Title: Total proteome of Synechocystis sp. PCC 6803 after 7 days in 4% NaCl versus NaCl-free medium

Synechocystis sp. PCC 6803 tolerates salt concentrations up to about twice that of seawater, largely by accumulating the compatible solute glucosylglycerol (GG), made by GG-phosphate synthase (GgpS) and GG-phosphate phosphatase. Cultures were grown for one week in BG11 with 684 mM (4%) NaCl, transferred daily to fresh salt medium, and compared with cultures in NaCl-free BG11. Whole cell extracts were analysed without fractionation.

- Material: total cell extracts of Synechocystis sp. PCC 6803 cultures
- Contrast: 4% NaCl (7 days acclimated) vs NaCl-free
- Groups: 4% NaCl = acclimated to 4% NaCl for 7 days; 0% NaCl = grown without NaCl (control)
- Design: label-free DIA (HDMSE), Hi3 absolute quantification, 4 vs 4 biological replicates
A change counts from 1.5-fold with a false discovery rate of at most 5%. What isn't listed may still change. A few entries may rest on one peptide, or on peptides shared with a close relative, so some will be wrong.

Of 1246 proteins compared, 126 were higher and 83 lower in “4% NaCl” than in “0% NaCl”.

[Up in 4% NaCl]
symbol	protein	factor	same direction in
slr0765	Slr0765 protein	18x	4/4
sll1863	Sll1863 protein	15x	4/4
chlN	Light-independent protochlorophyllide reductase subunit N	14x	4/4
slr0639	Uncharacterized MscS family protein slr0639	12x	4/4
sll1862	Sll1862 protein	12x	4/4
ggpS	Glucosylglycerol-phosphate synthase	8.3x	4/4
sll1483	Protein sll1483	6.3x	4/4
glpD	Glycerol-3-phosphate dehydrogenase	5.5x	4/4
sll0723	Sll0723 protein	5.1x	4/4
slr1257	Slr1257 protein	5.1x	4/4
cmpA	Bicarbonate-binding protein CmpA	4.7x	4/4
isiB	Flavodoxin	4.3x	4/4
glpK	Glycerol kinase	4.1x	4/4
slr0315	Slr0315 protein	3.8x	4/4
murF	UDP-N-acetylmuramoyl-tripeptide--D-alanyl-D-alanine ligase	3.4x	4/4
slr1933	dTDP-4-dehydrorhamnose 3,5-epimerase (EC 5.1.3.13) (Thymidine diphospho-4-keto-rhamnose 3,5-epimerase)	3.2x	4/4
slr1670	Slr1670 protein	3.2x	4/4
rnhA	Ribonuclease HI	3x	4/4
sll1507	Sll1507 protein	3x	4/4
sll7066	CRISPR type III-associated protein domain-containing protein	2.8x	4/4
txlA	Thiol:disulfide interchange protein TxlA homolog	2.7x	4/4
slr0889	Uncharacterized protein slr0889	2.7x	4/4
sll1624	Regulatory components of sensory transduction system	2.6x	4/4
sll5033	Sll5033 protein	2.6x	4/4
slr5126	Uncharacterized protein	2.6x	4/4
ssl2667	NifU protein	2.6x	4/4
sll0149	Sll0149 protein	2.6x	4/4
slr0804	D-alanyl-D-alanine carboxypeptidase	2.5x	4/4
sll0141	Sll0141 protein	2.5x	4/4
sll0842	Neopullulanase	2.5x	4/4
parC	DNA topoisomerase 4 subunit A	2.4x	4/4
sll0938	Aspartate transaminase	2.3x	4/4
ggtA	Osmoprotective compounds uptake ATP-binding protein GgtA	2.3x	4/4
sll0828	Putative amidase	2.3x	4/4
stpA	Glucosylglycerol-phosphate phosphatase	2.2x	4/4
slr1161	Slr1161 protein	2.2x	4/4
slr1535	Slr1535 protein	2.2x	4/4
slr0031	Slr0031 protein	2.1x	4/4
slr1301	Slr1301 protein	2.1x	4/4
mrgA	Protein MrgA	2.1x	4/4
gltX	Glutamate--tRNA ligase	2x	4/4
sll1378	Sll1378 protein	2x	4/4
mutS	DNA mismatch repair protein MutS	2x	4/4
sll0513	Sll0513 protein	2x	4/4
sll0325	Sll0325 protein	2x	4/4
chlB	Light-independent protochlorophyllide reductase subunit B	2x	4/4
ureG	Urease accessory protein UreG	2x	4/4
pyk1	Pyruvate kinase 1	1.9x	4/4
pgk	Phosphoglycerate kinase	1.9x	4/4
slr1740	Extracellular solute-binding protein	1.9x	4/4
slr0362	Slr0362 protein	1.9x	4/4
murG	UDP-N-acetylglucosamine--N-acetylmuramyl-(pentapeptide) pyrophosphoryl-undecaprenol N-acetylglucosamine transferase	1.9x	4/4
slr1895	Slr1895 protein	1.9x	4/4
sll0563	Sll0563 protein	1.9x	4/4
sll1634	Sll1634 protein	1.9x	4/4
slr6110	Slr6110 protein	1.9x	4/4
gap1	Glyceraldehyde-3-phosphate dehydrogenase 1	1.9x	4/4
sll2009	Processing protease	1.9x	4/4
slr0361	Uncharacterized RNA pseudouridine synthase slr0361	1.9x	4/4
slr0864	ABC transporter	1.9x	4/4
sll1895	Uncharacterized protein sll1895	1.9x	4/4
rsmH	Ribosomal RNA small subunit methyltransferase H	1.8x	4/4
sll0016	Membrane-bound lytic transglycosylase A	1.8x	4/4
slr0387	Cysteine desulfurase IscS (EC 2.8.1.7)	1.8x	4/4
sll0319	Sll0319 protein	1.8x	4/4
murA	UDP-N-acetylglucosamine 1-carboxyvinyltransferase	1.8x	4/4
sll1223	Hydrogenase subunit	1.8x	4/4
petJ	Cytochrome c6	1.8x	4/4
narB	Nitrate reductase	1.8x	4/4
slr1533	Slr1533 protein	1.8x	4/4
ssr3402	Uncharacterized protein ssr3402	1.8x	4/4
slr1362	Slr1362 protein	1.8x	4/4
slr1739	Photosystem II reaction center Psb28 protein	1.8x	4/4
kaiA	Circadian clock oscillator protein KaiA	1.8x	4/4
slr0502	CobW protein	1.8x	4/4
slr1216	Magnesium transporter MgtE	1.8x	4/4
sll0064	Sll0064 protein	1.8x	4/4
slr1367	Alpha-1,4 glucan phosphorylase (EC 2.4.1.1)	1.7x	4/4
ccmP	Carboxysome shell protein CcmP	1.7x	4/4
slr0769	Slr0769 protein	1.7x	4/4
sll7063	CRISPR type III-associated protein domain-containing protein	1.7x	4/4
hpf	Ribosome hibernation promotion factor	1.7x	4/4
ssr1765	UPF0150 protein ssr1765	1.7x	4/4
slr1263	Slr1263 protein	1.7x	4/4
apt	Adenine phosphoribosyltransferase	1.7x	4/4
mtnA	Methylthioribose-1-phosphate isomerase	1.7x	4/4
fabH	Beta-ketoacyl-[acyl-carrier-protein] synthase III	1.7x	4/4
slr1924	D-alanyl-D-alanine carboxypeptidase	1.7x	4/4
hisS	Histidine--tRNA ligase	1.7x	4/4
sll1950	Sll1950 protein	1.7x	4/4
sll0224	Sll0224 protein	1.6x	4/4
slr1261	Uncharacterized protein slr1261	1.6x	4/4
slr1239	Pyridine nucleotide transhydrogenase alpha subunit	1.6x	4/4
slr1597	Slr1597 protein	1.6x	4/4
prfC	Peptide chain release factor 3	1.6x	4/4
sll0207	Glucose-1-phosphate thymidylyltransferase	1.6x	4/4
glmU	Bifunctional protein GlmU	1.6x	4/4
cpcF	Phycocyanin alpha phycocyanobilin lyase CpcF	1.6x	4/4
slr1353	Uncharacterized protein slr1353	1.6x	4/4
slr0021	Putative protease slr0021	1.6x	4/4
gpx1	Hydroperoxy fatty acid reductase gpx1	1.6x	4/4
ggtB	Osmoprotective compounds-binding protein GgtB	1.6x	4/4
sll1620	Sll1620 protein	1.6x	4/4
aspC	Aspartate aminotransferase	1.6x	4/4
slr0089	Delta(24)-sterol C-methyltransferase	1.6x	4/4
katG	Catalase-peroxidase	1.6x	4/4
slr0237	Glycogen operon protein GlgX	1.6x	4/4
slr0876	Slr0876 protein	1.6x	4/4
sll1371	Catabolite gene activator protein	1.6x	4/4
sll0301	Sll0301 protein	1.6x	4/4
sll1289	Sll1289 protein	1.6x	4/4
bipA	Large ribosomal subunit assembly factor BipA	1.6x	4/4
slr2071	Slr2071 protein	1.6x	4/4
sll0596	Sll0596 protein	1.6x	4/4
dxr	1-deoxy-D-xylulose 5-phosphate reductoisomerase	1.5x	4/4
sll0418	2-methyl-6-phytyl-1,4-hydroquinone methyltransferase	1.5x	4/4
hisA	1-(5-phosphoribosyl)-5-[(5-phosphoribosylamino)methylideneamino] imidazole-4-carboxamide isomerase	1.5x	4/4
slr1744	N-acetylmuramoyl-L-alanine amidase	1.5x	4/4
panC/cmk	Bifunctional pantoate ligase/cytidylate kinase	1.5x	4/4
sbpA	Sulfate-binding protein	1.5x	4/4
sll1252	Sll1252 protein	1.5x	4/4
chlI	Magnesium-chelatase subunit ChlI	1.5x	4/4
gcvT	Aminomethyltransferase	1.5x	4/4
slr1658	Slr1658 protein	1.5x	4/4
slr1259	Slr1259 protein	1.5x	4/4
slr1106	Prohibitin	1.5x	4/4

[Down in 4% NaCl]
symbol	protein name	factor	same direction in
sll1514	16.6 kDa small heat shock protein, molecular chaperon	3.9x	4/4
sll7044	Sll7044 protein	3.6x	4/4
slr1505	Slr1505 protein	3.5x	4/4
slr1102	Slr1102 protein	2.9x	4/4
slr0146	Slr0146 protein	2.9x	4/4
slr0708	Slr0708 protein	2.8x	4/4
sll1283	Sporulation protein SpoIID	2.6x	4/4
slr7024	Slr7024 protein	2.5x	4/4
ppsA	Phosphoenolpyruvate synthase	2.5x	4/4
slr2032	Ycf23 protein	2.5x	4/4
sll1533	Twitching mobility protein	2.5x	4/4
sll1358	Sll1358 protein	2.4x	4/4
slr1437	Slr1437 protein	2.4x	4/4
sll7089	CRISPR-associated RAMP Cmr3	2.4x	4/4
phaP	Phasin PhaP	2.4x	4/4
slr0869	Slr0869 protein	2.3x	4/4
bioU	(S)-8-amino-7-oxononanoate synthase BioU	2.3x	4/4
sll1334	Sll1334 protein	2.3x	4/4
sll1109	Sll1109 protein	2.3x	4/4
sll0044	Sll0044 protein	2.2x	4/4
slr1681	Slr1681 protein	2.2x	4/4
slr1588	Regulatory components of sensory transduction system	2.1x	4/4
sll1305	Sll1305 protein	2.1x	4/4
slr1857	Glycogen operon protein GlgX	2.1x	4/4
slr0184	Slr0184 protein	2.1x	4/4
slr1101	Universal stress protein Slr1101	2x	4/4
sll1271	Sll1271 protein	2x	4/4
slr1853	Slr1853 protein	2x	4/4
sll0068	Sll0068 protein	2x	4/4
folE	GTP cyclohydrolase 1	2x	4/4
slr1109	Erythroid ankyrin	2x	4/4
ssr0693	Ssr0693 protein	2x	4/4
spkC	Serine/threonine-protein kinase C	2x	4/4
queC	7-cyano-7-deazaguanine synthase	2x	4/4
sll0040	Sll0040 protein	2x	4/4
slr0427	CinA-like protein	2x	4/4
slr1506	Slr1506 protein	2x	4/4
slr1859	Anti-sigma factor antagonist	1.9x	4/4
rbcR	Probable RuBisCO transcriptional regulator	1.9x	4/4
slr1438	Slr1438 protein	1.8x	4/4
sll0043	CheA like protein	1.8x	4/4
sll1784	Sll1784 protein	1.8x	4/4
sll1979	Sll1979 protein	1.8x	4/4
slr0151	Slr0151 protein	1.7x	4/4
slr0484	Sensory transduction histidine kinase	1.7x	4/4
slr1855	Slr1855 protein	1.7x	4/4
slr1768	Slr1768 protein	1.7x	4/4
sll0048	Sll0048 protein	1.7x	4/4
slr1982	CheY subfamily	1.7x	4/4
slr0144	Slr0144 protein	1.7x	4/4
slr1773	Slr1773 protein	1.7x	4/4
sll0923	Exopolysaccharide export protein	1.7x	4/4
slr0149	Slr0149 protein	1.7x	4/4
slr1861	Slr1861 protein	1.7x	4/4
slr2004	Slr2004 protein	1.7x	4/4
slr1854	Slr1854 protein	1.7x	4/4
ccmL	Carboxysome shell vertex protein CcmL	1.6x	4/4
slr0782	L-amino acid dehydrogenase	1.6x	4/4
sll1307	Sll1307 protein	1.6x	4/4
rub	Rubredoxin	1.6x	4/4
ssl3044	Hydrogenase component	1.6x	4/4
dtd3	D-aminoacyl-tRNA deacylase	1.6x	4/4
sll1888	Sensory transduction histidine kinase	1.6x	4/4
ccmN	Carboxysome assembly protein CcmN	1.6x	4/4
frmA	S-(hydroxymethyl)glutathione dehydrogenase	1.6x	4/4
grpE	Protein GrpE	1.6x	4/4
sll1306	Sll1306 protein	1.6x	4/4
sll1304	Probable ketose 3-epimerase	1.6x	4/4
slr2070	Slr2070 protein	1.6x	4/4
ilvH	Acetolactate synthase small subunit	1.6x	4/4
sll1388	Universal stress protein Sll1388	1.6x	4/4
slr0322	CheA like protein	1.6x	4/4
slr0260	Cob(I)alamin adenosyltransferase	1.6x	4/4
slr1909	NarL subfamily	1.6x	4/4
slr1852	Slr1852 protein	1.6x	4/4
accD	Acetyl-coenzyme A carboxylase carboxyl transferase subunit beta	1.5x	4/4
sll1762	Sll1762 protein	1.5x	4/4
ccmK4	Carboxysome shell protein CcmK4	1.5x	4/4
purF	Amidophosphoribosyltransferase	1.5x	4/4
proS	Proline--tRNA ligase	1.5x	4/4
slr1409	WD repeat-containing protein slr1409	1.5x	4/4
slr0051	Carbonic anhydrase	1.5x	4/4
sigC	Probable RNA polymerase sigma-C factor	1.5x	4/4

GG-phosphate synthase rises 8.3-fold, together with glycerol-3-phosphate dehydrogenase (5.5-fold) and glycerol kinase (4.1-fold), enzymes that can supply the glycerol-3-phosphate used in GG synthesis. The flavodoxin IsiB, usually a marker of iron limitation, and the bicarbonate-binding protein CmpA also increase. Among the decreases are the small heat shock protein Sll1514 and the phasin PhaP.